## Rap1 – Ras-related protein Rap1 in Drosophila melanogaster [P08645]

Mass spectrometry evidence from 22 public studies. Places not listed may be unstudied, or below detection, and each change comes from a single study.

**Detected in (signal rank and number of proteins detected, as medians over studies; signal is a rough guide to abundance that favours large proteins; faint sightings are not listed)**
prepupa  rank 700 of 6900 (1 study)
S2R+ cells  rank 640 of 4200 (1 study)
head  rank 800 of 4600 (4 studies, 250 to 1300)
larva  rank 970 of 5100 (2 studies, 570 to 1400)
whole body  rank 840 of 3100 (3 studies, 430 to 1300)
embryo  rank 650 of 1600 (1 study)
midgut  rank 860 of 2400 (1 study)
flight muscle  rank 940 of 2200 (1 study)
female reproductive tract  rank 880 of 1700 (1 study)
S2 cells (Drosophila melanogaster with Cricket paralysis virus)  rank 910 of 1400 (1 study)
male accessory gland  rank 960 of 1500 (1 study)
testis  rank 1900 of 5700 (1 study)
S2 cells  rank 920 of 1400 (1 study)
preblastoderm embryo extract  rank 1600 of 2500 (1 study)

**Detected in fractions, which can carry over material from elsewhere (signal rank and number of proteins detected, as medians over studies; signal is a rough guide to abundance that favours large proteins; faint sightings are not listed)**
S2 cells, lipid droplets  rank 180 of 4100 (1 study)
L2-4 cells, membranes  rank 250 of 3900 (1 study)
L2-4 cells, final pellet  rank 240 of 3300 (1 study)
L2-4 cells, soluble nuclear extract  rank 260 of 3800 (1 study)
L2-4 cells, cytoplasm  rank 300 of 3300 (1 study)
L2-4 cells, chromatin  rank 310 of 3400 (1 study)
Kc167 cells, nucleus  rank 400 of 3600 (1 study)
embryo, nuclear matrix  rank 330 of 1300 (1 study)

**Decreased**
heterozygous tim14 mutation vs mtDNA mutator alone [whole third instar Drosophila melanogaster larvae]: 1.6x (n=4)

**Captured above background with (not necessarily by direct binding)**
Golgi Mgat2-TurboID vs cytosolic V5-TurboID labeling [NeutrAvidin pull-downs of biotinylated proteins from fat body of Drosophila melanogaster larvae 0 h after wing imaginal disc ablation]: 2.3x (n=3)
ER BirA*G3-ER vs cytosolic V5-TurboID labeling [NeutrAvidin pull-downs of biotinylated proteins from fat body of Drosophila melanogaster larvae 0 h after wing imaginal disc ablation]: 2.1x (n=3)

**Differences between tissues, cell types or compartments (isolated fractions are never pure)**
jump muscle vs flight muscle [Drosophila melanogaster]: 3x lower (n=2)